## Escherichia coli Bifunctional protein TrpGD (trpGD)

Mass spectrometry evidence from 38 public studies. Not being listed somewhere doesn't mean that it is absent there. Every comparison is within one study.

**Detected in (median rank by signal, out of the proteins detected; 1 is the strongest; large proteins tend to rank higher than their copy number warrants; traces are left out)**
  adhered cells	no. 300 of 1000 (1 study)
  cultured cells	no. 520 of 1900 (28 studies, middle half 420 to 1000)
  biofilm	no. 1300 of 2300 (1 study)

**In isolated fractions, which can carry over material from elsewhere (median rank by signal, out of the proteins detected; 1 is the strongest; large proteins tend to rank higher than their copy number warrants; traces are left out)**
  cultured cells, protein aggregates	no. 82 of 2400 (1 study)
  cultured cells, soluble fraction	no. 260 of 2100 (1 study)
  culture medium (Escherichia phage lambda with Escherichia coli)	no. 320 of 1500 (1 study)
  cultured cells, soluble high molecular weight fraction	no. 390 of 1800 (1 study)
  cultured cells, insoluble fraction	no. 450 of 2100 (1 study)
  cultured cells, membranes	no. 360 of 1300 (1 study)

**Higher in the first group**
  Escherichia coli K-12 cultures grown in LB; carbon starvation (4 h in M9 salts without carbon) vs exponential growth in LB: 5.9× (n=2)
  Escherichia coli K-12 DH5α cells grown in M9LB medium; early stationary phase vs exponential phase: 3.5× (n=3)
  Escherichia coli K-12 MG1655 cells grown in Gutnick minimal medium and nitrogen-starved for 24 h; hfq deletion vs wild type: 2.3× (n=3)
  Escherichia coli K-12 MG1655 cultures in minimal medium; 0.95 mM glyphosate from start (chronic) vs vehicle control: 9.1× (n=3)
  Escherichia coli K-12 MG1655 cultures in minimal medium; 0.95 mM glyphosate added at 4 h (acute) vs vehicle control: 4.3× (n=3)
  Escherichia coli BW25113 cells grown in M9 minimal medium; glucose plus casamino acids vs glucose only, wild type: 2.6× (n=3)
  Escherichia coli BW25113 cells grown in M9 minimal medium; glucose plus casamino acids vs glucose only, argR deletion: 2.5× (n=3)
  Escherichia coli cells grown in M9 minimal medium; glucose plus casamino acids vs glucose only, strain LY177: 2.7× (n=3)

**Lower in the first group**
  Escherichia coli K-12 cells; editing-deficient IleRS vs wild-type IleRS, both with clpB deletion and valine added: 1.6× (n=4)
  Escherichia coli K-12 cells growing in LB; 90 min outgrowth vs stationary phase (0 min): 45× (n=2)
  Escherichia coli K-12 DH5α cells grown in M9LB medium; exponential phase vs lag phase: 2.3× (n=3)
  Escherichia coli ATCC 25922 grown to early stationary phase in Mueller-Hinton broth; nitroxoline-resistant mutant M1 vs wild type: 9.7× (n=4)
  Escherichia coli ATCC 25922 grown to early stationary phase in Mueller-Hinton broth; nitroxoline-resistant mutant M7 vs wild type: 8.3× (n=4)
  Escherichia coli ATCC 25922 grown to early stationary phase in Mueller-Hinton broth; nitroxoline-resistant mutant M10 vs wild type: 11× (n=4)
  engineered formatotrophic Escherichia coli K4 strains; K4M* strain vs K4e parental strain: 1.9× (n=3)
  engineered formatotrophic Escherichia coli K4 strains; evolved K4Me2 vs K4e parental strain: 1.7× (n=3)
  Escherichia coli cells grown in M9 minimal medium; strain LY177 vs strain BW25113, both in glucose: 2.9× (n=3)
  soluble fraction of E. coli delta metC cells grown in minimal medium to stationary phase; Resc4 expression vs natural metC expression: 1.7× (n=3)
  engineered E. coli strain MX203 cultures; 0.05 mM IPTG vs no IPTG, phaB plasmid: 3× (n=3)
  engineered E. coli strain MX203 cultures; 0.5 mM IPTG vs no IPTG, phaB plasmid: 7.1× (n=3)

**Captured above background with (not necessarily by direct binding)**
  pull-downs from Escherichia coli MG1655 lysate with immobilized DXPS-ABP 1 adducts; DXPS-ABP 1 adduct pull-down vs biotin control: 2.1× (n=3, technical repeats)